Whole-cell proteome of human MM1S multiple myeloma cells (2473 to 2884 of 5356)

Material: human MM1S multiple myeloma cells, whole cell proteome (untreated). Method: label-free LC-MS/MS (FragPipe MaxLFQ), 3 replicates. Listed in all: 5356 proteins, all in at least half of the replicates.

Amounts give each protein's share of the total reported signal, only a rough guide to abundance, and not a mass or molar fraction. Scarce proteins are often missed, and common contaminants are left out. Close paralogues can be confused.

gene,protein,abundance (ppm)
ACOX1,Peroxisomal acyl-coenzyme A oxidase 1,61
SPC24,Kinetochore protein Spc24,61
POLA2,DNA polymerase alpha subunit B,61
LEMD2,LEM domain-containing protein 2,61
RRP8,Ribosomal RNA-processing protein 8,61
EIF4E2,Eukaryotic translation initiation factor 4E type 2,61
MAP1S,Microtubule-associated protein 1S,61
SRPK2,SRSF protein kinase 2,61
PLRG1,Pleiotropic regulator 1,61
HTRA2,"Serine protease HTRA2, mitochondrial",61
CTR9,RNA polymerase-associated protein CTR9 homolog,61
PRPF38A,Pre-mRNA-splicing factor 38A,61
DR1,Protein Dr1,61
PTPN1,Tyrosine-protein phosphatase non-receptor type 1,61
KIF11,Kinesin-like protein KIF11,61
SETD7,Histone-lysine N-methyltransferase SETD7,61
TEX10,Testis-expressed protein 10,61
ITM2C,Integral membrane protein 2C,61
NOP53,Ribosome biogenesis protein NOP53,61
PRIM2,DNA primase large subunit,61
PIGT,GPI-anchor transamidase component PIGT,61
THNSL1,Threonine synthase-like 1,61
RNF40,E3 ubiquitin-protein ligase BRE1B,61
CIAO1,Probable cytosolic iron-sulfur protein assembly protein CIAO1,61
IL2RG,Cytokine receptor common subunit gamma,61
PAK1IP1,p21-activated protein kinase-interacting protein 1,60
CDC27,Cell division cycle protein 27 homolog,60
CKS1B,Cyclin-dependent kinases regulatory subunit 1,60
DOCK10,Dedicator of cytokinesis protein 10,60
DAP,Death-associated protein 1,60
STX5,Syntaxin-5,60
GNA13,Guanine nucleotide-binding protein subunit alpha-13,60
CARMIL2,"Capping protein, Arp2/3 and myosin-I linker protein 2",60
ZPR1,Zinc finger protein ZPR1,60
ETHE1,"Persulfide dioxygenase ETHE1, mitochondrial",60
ADPRS,ADP-ribosylhydrolase ARH3,60
HCCS,Holocytochrome c-type synthase,60
POLRMT,"DNA-directed RNA polymerase, mitochondrial",60
HK1,Hexokinase-1,60
UBE2O,(E3-independent) E2 ubiquitin-conjugating enzyme,60
NXF1,Nuclear RNA export factor 1,60
MIA3,Transport and Golgi organization protein 1 homolog,60
WASHC5,WASH complex subunit 5,60
TRAF2,TNF receptor-associated factor 2,60
CPSF1,Cleavage and polyadenylation specificity factor subunit 1,60
RMDN1,Regulator of microtubule dynamics protein 1,60
PPP1R16B,Protein phosphatase 1 regulatory inhibitor subunit 16B,60
OXSM,"3-oxoacyl-[acyl-carrier-protein] synthase, mitochondrial",60
AHCTF1,Protein ELYS,60
PELO,Protein pelota homolog,60
GABPA,GA-binding protein alpha chain,60
NUDCD1,NudC domain-containing protein 1,60
SMAD4,Mothers against decapentaplegic homolog 4,60
VASP,Vasodilator-stimulated phosphoprotein,59
GLYR1,Cytokine-like nuclear factor N-PAC,59
TMEM30A,Cell cycle control protein 50A,59
LAS1L,Ribosomal biogenesis protein LAS1L,59
EXOSC9,Exosome complex component RRP45,59
CCDC9,Coiled-coil domain-containing protein 9,59
YIPF5,Protein YIPF5,59
SLC27A2,Long-chain fatty acid transport protein 2,59
TMED4,Transmembrane emp24 domain-containing protein 4,59
THUMPD3,tRNA (guanine(6)-N(2))-methyltransferase THUMP3,59
MRPS35,Small ribosomal subunit protein mS35,59
PIAS4,E3 SUMO-protein ligase PIAS4,59
ASL,Argininosuccinate lyase,59
LCLAT1,Lysocardiolipin acyltransferase 1,59
SLC4A2,Anion exchange protein 2,59
GOSR1,Golgi SNAP receptor complex member 1,59
AATF,Protein AATF,59
DNAJB6,DnaJ homolog subfamily B member 6,59
PBRM1,Protein polybromo-1,59
PRKAA1,5'-AMP-activated protein kinase catalytic subunit alpha-1,59
STARD5,StAR-related lipid transfer protein 5,59
SCRN3,Secernin-3,59
RASA1,Ras GTPase-activating protein 1,59
SPC25,Kinetochore protein Spc25,59
NISCH,Nischarin,59
NOP9,Nucleolar protein 9,59
BABAM2,BRISC and BRCA1-A complex member 2,59
GOLM2,Protein GOLM2,59
ASPH,Aspartyl/asparaginyl beta-hydroxylase,59
CLPTM1,Putative lipid scramblase CLPTM1,58
UBQLN2,Ubiquilin-2,58
GNL2,Nucleolar GTP-binding protein 2,58
UBE2E2,Ubiquitin-conjugating enzyme E2 E2,58
DHX29,ATP-dependent RNA helicase DHX29,58
ITPR2,"Inositol 1,4,5-trisphosphate-gated calcium channel ITPR2",58
NOP16,Nucleolar protein 16,58
VPS25,Vacuolar protein-sorting-associated protein 25,58
NOL6,Nucleolar protein 6,58
PLXNC1,Plexin-C1,58
PRKD2,Serine/threonine-protein kinase D2,58
MOCS2,Molybdopterin synthase catalytic subunit,58
SFXN4,Sideroflexin-4,58
NDUFB3,NADH dehydrogenase [ubiquinone] 1 beta subcomplex subunit 3,58
MAPRE2,Microtubule-associated protein RP/EB family member 2,58
RANBP9,Ran-binding protein 9,58
VPS53,Vacuolar protein sorting-associated protein 53 homolog,58
DNAJC11,DnaJ homolog subfamily C member 11,58
SMAP2,Stromal membrane-associated protein 2,58
OGT,UDP-N-acetylglucosamine--peptide N-acetylglucosaminyltransferase 110 kDa subunit,58
NIT1,Deaminated glutathione amidase,58
LAX1,Lymphocyte transmembrane adapter 1,58
SUPT6H,Transcription elongation factor SPT6,58
LRRC40,Leucine-rich repeat-containing protein 40,58
CYBC1,Cytochrome b-245 chaperone 1,58
RBM4,RNA-binding protein 4,58
DOLPP1,Dolichyldiphosphatase 1,58
TSG101,Tumor susceptibility gene 101 protein,58
PGAM5,"Serine/threonine-protein phosphatase PGAM5, mitochondrial",58
DPY19L1,Protein C-mannosyl-transferase DPY19L1,58
SNW1,SNW domain-containing protein 1,58
ANKHD1,Ankyrin repeat and KH domain-containing protein 1,58
NDUFB4,NADH dehydrogenase [ubiquinone] 1 beta subcomplex subunit 4,58
TIMM8A,Mitochondrial import inner membrane translocase subunit Tim8 A,58
TMEM222,Transmembrane protein 222,57
DDX52,Probable ATP-dependent RNA helicase DDX52,57
NRAS,GTPase NRas,57
IPO11,Importin-11,57
DYRK1A,Dual specificity tyrosine-phosphorylation-regulated kinase 1A,57
FAM136A,Protein FAM136A,57
MRPS14,Small ribosomal subunit protein uS14m,57
RAB22A,Ras-related protein Rab-22A,57
TRAM2,Translocating chain-associated membrane protein 2,57
GTF2F1,General transcription factor IIF subunit 1,57
EML3,Echinoderm microtubule-associated protein-like 3,57
WDR4,tRNA (guanine-N(7)-)-methyltransferase non-catalytic subunit WDR4,57
GPX4,Phospholipid hydroperoxide glutathione peroxidase GPX4,57
HMCES,Abasic site processing protein HMCES,57
MPHOSPH10,U3 small nucleolar ribonucleoprotein protein MPP10,57
CCDC12,Coiled-coil domain-containing protein 12,57
IMP3,U3 small nucleolar ribonucleoprotein protein IMP3,57
IBTK,Inhibitor of Bruton tyrosine kinase,57
IPO8,Importin-8,57
RPRD2,Regulation of nuclear pre-mRNA domain-containing protein 2,57
HS2ST1,Heparan sulfate 2-O-sulfotransferase 1,57
CDC123,Translation initiation factor eIF2 assembly protein,57
SAFB2,Scaffold attachment factor B2,57
WDR44,WD repeat-containing protein 44,57
TOMM34,Mitochondrial import receptor subunit TOM34,57
PPIG,Peptidyl-prolyl cis-trans isomerase G,57
COPG2,Coatomer subunit gamma-2,57
PLOD3,Multifunctional procollagen lysine hydroxylase and glycosyltransferase LH3,57
EMC7,Endoplasmic reticulum membrane protein complex subunit 7,57
NCBP2,Nuclear cap-binding protein subunit 2,57
ZC3H11A,Zinc finger CCCH domain-containing protein 11A,57
KIF13B,Kinesin-like protein KIF13B,56
DDX24,ATP-dependent RNA helicase DDX24,56
SPR,Sepiapterin reductase,56
FHOD1,FH1/FH2 domain-containing protein 1,56
PITHD1,PITH domain-containing protein 1,56
PI4KA,Phosphatidylinositol 4-kinase alpha,56
DYNLT3,Dynein light chain Tctex-type 3,56
CELF1,CUGBP Elav-like family member 1,56
CDK11B,Cyclin-dependent kinase 11B,56
PHAX,Phosphorylated adapter RNA export protein,56
RALB,Ras-related protein Ral-B,56
NOL11,Nucleolar protein 11,56
PPME1,Protein phosphatase methylesterase 1,56
PRKRA,Interferon-inducible double-stranded RNA-dependent protein kinase activator A,56
PPP1R21,Protein phosphatase 1 regulatory subunit 21,56
YIF1A,Protein YIF1A,56
SPAG7,Sperm-associated antigen 7,56
OGFOD1,Prolyl 3-hydroxylase OGFOD1,56
CAV1,Caveolin-1,56
BAG2,BAG family molecular chaperone regulator 2,56
DDI2,Protein DDI1 homolog 2,56
AKT1S1,Proline-rich AKT1 substrate 1,56
NBEAL2,Neurobeachin-like protein 2,56
FOXK1,Forkhead box protein K1,56
MALT1,Mucosa-associated lymphoid tissue lymphoma translocation protein 1,56
LYN,Tyrosine-protein kinase Lyn,56
NCALD,Neurocalcin-delta,56
CC2D1A,Coiled-coil and C2 domain-containing protein 1A,56
STX12,Syntaxin-12,56
RBM10,RNA-binding protein 10,55
WDR3,WD repeat-containing protein 3,55
MSTO1,Protein misato homolog 1,55
AURKB,Aurora kinase B,55
EMC2,ER membrane protein complex subunit 2,55
EPS15L1,Epidermal growth factor receptor substrate 15-like 1,55
NDUFB8,"NADH dehydrogenase [ubiquinone] 1 beta subcomplex subunit 8, mitochondrial",55
QSOX2,Sulfhydryl oxidase 2,55
ADRM1,Proteasomal ubiquitin receptor ADRM1,55
MTA1,Metastasis-associated protein MTA1,55
RIOX2,Ribosomal oxygenase 2,55
IFT25,Intraflagellar transport protein 25 homolog,55
MECR,"Enoyl-[acyl-carrier-protein] reductase, mitochondrial",55
VAPB,Vesicle-associated membrane protein-associated protein B/C,55
CLASP2,CLIP-associating protein 2,55
POLR2A,DNA-directed RNA polymerase II subunit RPB1,55
TRMT1,tRNA (guanine(26)-N(2))-dimethyltransferase,55
FNDC3B,Fibronectin type III domain-containing protein 3B,55
RRP1,Ribosomal RNA processing protein 1 homolog A,55
ECE1,Endothelin-converting enzyme 1,55
C2CD5,C2 domain-containing protein 5,55
RPAP3,RNA polymerase II-associated protein 3,55
ZNF638,Zinc finger protein 638,55
MOSPD2,Motile sperm domain-containing protein 2,55
SLC37A4,Glucose-6-phosphate exchanger SLC37A4,55
WDR75,WD repeat-containing protein 75,55
MRI1,Methylthioribose-1-phosphate isomerase,55
AASS,"Alpha-aminoadipic semialdehyde synthase, mitochondrial",55
MPHOSPH6,M-phase phosphoprotein 6,55
MRPS2,Small ribosomal subunit protein uS2m,55
PSTPIP2,Proline-serine-threonine phosphatase-interacting protein 2,54
XAB2,Pre-mRNA-splicing factor SYF1,54
MINPP1,Multiple inositol polyphosphate phosphatase 1,54
TIFA,TRAF-interacting protein with FHA domain-containing protein A,54
ATPAF1,ATP synthase mitochondrial F1 complex assembly factor 1,54
MRPL11,Large ribosomal subunit protein uL11m,54
NUP43,Nucleoporin Nup43,54
GPKOW,G-patch domain and KOW motifs-containing protein,54
OXA1L,Mitochondrial inner membrane protein OXA1L,54
ERLEC1,Endoplasmic reticulum lectin 1,54
RMDN3,Regulator of microtubule dynamics protein 3,54
DFFA,DNA fragmentation factor subunit alpha,54
KRR1,KRR1 small subunit processome component homolog,54
FKBP15,FK506-binding protein 15,54
ARHGAP30,Rho GTPase-activating protein 30,54
MRPL55,Large ribosomal subunit protein mL55,54
EXOSC7,Exosome complex component RRP42,54
PKN1,Serine/threonine-protein kinase N1,54
PTPRC,Receptor-type tyrosine-protein phosphatase C,54
MFF,Mitochondrial fission factor,54
GALK2,N-acetylgalactosamine kinase,54
GUK1,Guanylate kinase,54
TRAPPC4,Trafficking protein particle complex subunit 4,54
IMP4,U3 small nucleolar ribonucleoprotein protein IMP4,54
PYM1,Partner of Y14 and mago,54
UBE2S,Ubiquitin-conjugating enzyme E2 S,54
EP300,Histone acetyltransferase p300,54
HIKESHI,Protein Hikeshi,54
WRNIP1,ATPase WRNIP1,54
PBK,Lymphokine-activated killer T-cell-originated protein kinase,54
CRELD2,Protein disulfide isomerase CRELD2,54
VAMP7,Vesicle-associated membrane protein 7,54
HAX1,HCLS1-associated protein X-1,54
NAGLU,Alpha-N-acetylglucosaminidase,54
ERN1,Serine/threonine-protein kinase/endoribonuclease IRE1,54
SAAL1,Protein SAAL1,54
IGSF8,Immunoglobulin superfamily member 8,54
PARP4,Protein mono-ADP-ribosyltransferase PARP4,54
TOR1A,Torsin-1A,53
CHMP5,Charged multivesicular body protein 5,53
SLC25A24,Mitochondrial adenyl nucleotide antiporter SLC25A24,53
WDFY1,WD repeat and FYVE domain-containing protein 1,53
EMC3,ER membrane protein complex subunit 3,53
PPP2R5E,Serine/threonine-protein phosphatase 2A 56 kDa regulatory subunit epsilon isoform,53
CLYBL,"Citramalyl-CoA lyase, mitochondrial",53
PCCB,"Propionyl-CoA carboxylase beta chain, mitochondrial",53
KYAT3,Kynurenine--oxoglutarate transaminase 3,53
HEMGN,Hemogen,53
TRAPPC2L,Trafficking protein particle complex subunit 2-like protein,53
UBE2C,Ubiquitin-conjugating enzyme E2 C,53
TPRKB,EKC/KEOPS complex subunit TPRKB,53
VKORC1L1,Vitamin K epoxide reductase complex subunit 1-like protein 1,53
AUP1,Lipid droplet-regulating VLDL assembly factor AUP1,53
DCTD,Deoxycytidylate deaminase,53
IREB2,Iron-responsive element-binding protein 2,53
FKBP8,Peptidyl-prolyl cis-trans isomerase FKBP8,53
TSR2,Pre-rRNA-processing protein TSR2 homolog,53
DNAJC19,Mitochondrial import inner membrane translocase subunit TIM14,53
ATG7,Ubiquitin-like modifier-activating enzyme ATG7,53
TXNDC11,Thioredoxin domain-containing protein 11,53
RBM28,RNA-binding protein 28,53
GCSH,"Glycine cleavage system H protein, mitochondrial",53
CYP51A1,Lanosterol 14-alpha demethylase,53
OSBPL11,Oxysterol-binding protein-related protein 11,53
SNX18,Sorting nexin-18,53
POLDIP3,Polymerase delta-interacting protein 3,53
USP13,Ubiquitin carboxyl-terminal hydrolase 13,53
PRRC2A,Protein PRRC2A,53
MVB12A,Multivesicular body subunit 12A,53
GLA,Alpha-galactosidase A,53
ARMC10,Armadillo repeat-containing protein 10,53
BMS1,Ribosome biogenesis protein BMS1 homolog,53
ETFA,"Electron transfer flavoprotein subunit alpha, mitochondrial",53
TMEM33,Transmembrane protein 33,53
RPP40,Ribonuclease P protein subunit p40,53
MRRF,"Ribosome-recycling factor, mitochondrial",53
STK38L,Serine/threonine-protein kinase 38-like,53
GTF2E2,Transcription initiation factor IIE subunit beta,52
ADA2,Adenosine deaminase 2,52
RRM1,Ribonucleoside-diphosphate reductase large subunit,52
PTPN11,Tyrosine-protein phosphatase non-receptor type 11,52
STRN,Striatin,52
RUNX2,Runt-related transcription factor 2,52
CHP1,Calcineurin B homologous protein 1,52
MRPL17,Large ribosomal subunit protein bL17m,52
TLE3,Transducin-like enhancer protein 3,52
CUL5,Cullin-5,52
SCRIB,Protein scribble homolog,52
CHAF1B,Chromatin assembly factor 1 subunit B,52
NUDCD2,NudC domain-containing protein 2,52
MAPKAPK2,MAP kinase-activated protein kinase 2,52
KIF2A,Kinesin-like protein KIF2A,52
GATAD2B,Transcriptional repressor p66-beta,52
NELFA,Negative elongation factor A,52
SART1,U4/U6.U5 tri-snRNP-associated protein 1,52
NENF,Neudesin,52
ATP6AP2,Renin receptor,52
REPIN1,DNA-binding protein REPIN1,52
NIPSNAP2,Protein NipSnap homolog 2,52
SIRT2,NAD-dependent protein deacetylase sirtuin-2,52
SRP19,Signal recognition particle 19 kDa protein,52
MRPL48,Large ribosomal subunit protein mL48,52
GLG1,Golgi apparatus protein 1,52
IK,Protein Red,52
FAM111B,Serine protease FAM111B,52
SDAD1,Protein SDA1 homolog,52
ALDH4A1,"Delta-1-pyrroline-5-carboxylate dehydrogenase, mitochondrial",52
MAN2B1,Lysosomal alpha-mannosidase,52
LTN1,E3 ubiquitin-protein ligase listerin,52
NOL7,U3 small nucleolar RNA-associated protein NOL7,51
ATAD1,Outer mitochondrial transmembrane helix translocase,51
OGFR,Opioid growth factor receptor,51
ACSF3,"Malonate--CoA ligase ACSF3, mitochondrial",51
CFAP298,Cilia- and flagella-associated protein 298,51
TBC1D5,TBC1 domain family member 5,51
PGPEP1,Pyroglutamyl-peptidase 1,51
GSK3B,Glycogen synthase kinase-3 beta,51
SIN3A,Paired amphipathic helix protein Sin3a,51
RAB4B,Ras-related protein Rab-4B,51
DENND1B,DENN domain-containing protein 1B,51
IGBP1,Immunoglobulin-binding protein 1,51
AARSD1,Alanyl-tRNA editing protein Aarsd1,51
RUSF1,RUS family member 1,51
TIMMDC1,"Complex I assembly factor TIMMDC1, mitochondrial",51
VRK1,Serine/threonine-protein kinase VRK1,51
WASHC2A,WASH complex subunit 2A,51
WFS1,Wolframin,51
ACSL5,Long-chain-fatty-acid--CoA ligase 5,51
PTPN23,Tyrosine-protein phosphatase non-receptor type 23,51
PACSIN1,Protein kinase C and casein kinase substrate in neurons protein 1,51
PALD1,Paladin,51
TWF1,Twinfilin-1,51
PPT1,Palmitoyl-protein thioesterase 1,51
COMMD6,COMM domain-containing protein 6,51
LSM5,U6 snRNA-associated Sm-like protein LSm5,51
CAMK2D,Calcium/calmodulin-dependent protein kinase type II subunit delta,51
SEC14L1,SEC14-like protein 1,51
FER,Tyrosine-protein kinase Fer,51
S100A10,Protein S100-A10,51
DHODH,"Dihydroorotate dehydrogenase (quinone), mitochondrial",51
NECTIN1,Nectin-1,51
MRPL42,Large ribosomal subunit protein mL42,51
PDCL3,Phosducin-like protein 3,51
HLA-DPB1,"HLA class II histocompatibility antigen, DP beta 1 chain",51
TIA1,Cytotoxic granule associated RNA binding protein TIA1,51
RELA,Transcription factor p65,51
FAHD2A,"Oxaloacetate tautomerase FAHD2A, mitochondrial",51
HEATR5B,HEAT repeat-containing protein 5B,51
COX15,Heme A synthase COX15,51
CNOT2,CCR4-NOT transcription complex subunit 2,51
PHF5A,PHD finger-like domain-containing protein 5A,51
NCAPH,Condensin complex subunit 2,51
MAP4K1,Mitogen-activated protein kinase kinase kinase kinase 1,51
AMPD3,AMP deaminase 3,51
PRMT7,Protein arginine N-methyltransferase 7,51
GFM2,"Ribosome-releasing factor 2, mitochondrial",51
PURA,Transcriptional activator protein Pur-alpha,50
MRPS26,Small ribosomal subunit protein mS26,50
CHD2,Chromodomain-helicase-DNA-binding protein 2,50
DHX16,Pre-mRNA-splicing factor ATP-dependent RNA helicase DHX16,50
ELMOD2,ELMO domain-containing protein 2,50
WDR37,WD repeat-containing protein 37,50
SAMD9,Sterile alpha motif domain-containing protein 9,50
SHC1,SHC-transforming protein 1,50
SEMA4D,Semaphorin-4D,50
ELP2,Elongator complex protein 2,50
METTL2B,tRNA N(3)-cytidine methyltransferase METTL2B,50
CHLSN,Protein cholesin,50
RASSF2,Ras association domain-containing protein 2,50
LYPLAL1,Lysophospholipase-like protein 1,50
DAXX,Death domain-associated protein 6,50
SLC38A2,Sodium-coupled neutral amino acid symporter 2,50
GOLPH3L,Golgi phosphoprotein 3-like,50
SLC25A22,Mitochondrial glutamate carrier 1,50
UPF2,Regulator of nonsense transcripts 2,50
SFN,14-3-3 protein sigma,50
IGF2BP2,Insulin-like growth factor 2 mRNA-binding protein 2,50
IWS1,Protein IWS1 homolog,50
JUP,Junction plakoglobin,50
HPF1,Histone PARylation factor 1,50
TBC1D15,TBC1 domain family member 15,50
CLPB,Mitochondrial disaggregase,50
MYCBP2,E3 ubiquitin-protein ligase MYCBP2,50
BAIAP2L1,BAR/IMD domain-containing adapter protein 2-like 1,50
ODR4,Protein odr-4 homolog,50
SSU72,RNA polymerase II subunit A C-terminal domain phosphatase SSU72,50
UTP18,U3 small nucleolar RNA-associated protein 18 homolog,50
YEATS4,YEATS domain-containing protein 4,50
STAG1,Cohesin subunit SA-1,50
HYCC1,Hyccin,50
ERBIN,Erbin,50
NUFIP2,FMR1-interacting protein NUFIP2,50
ATP11B,Phospholipid-transporting ATPase IF,50
GEMIN5,Gem-associated protein 5,50
MDN1,Midasin,49
SHPK,Sedoheptulokinase,49
DIABLO,Diablo IAP-binding mitochondrial protein,49
NUDT16,U8 snoRNA-decapping enzyme,49
NCOA5,Nuclear receptor coactivator 5,49
IKBKG,NF-kappa-B essential modulator,49
PPP4R3A,Serine/threonine-protein phosphatase 4 regulatory subunit 3A,49
MRPL27,Large ribosomal subunit protein bL27m,49
CREB1,Cyclic AMP-responsive element-binding protein 1,49
OS9,Protein OS-9,49
NUP54,Nucleoporin p54,49
SEC16A,Protein transport protein Sec16A,49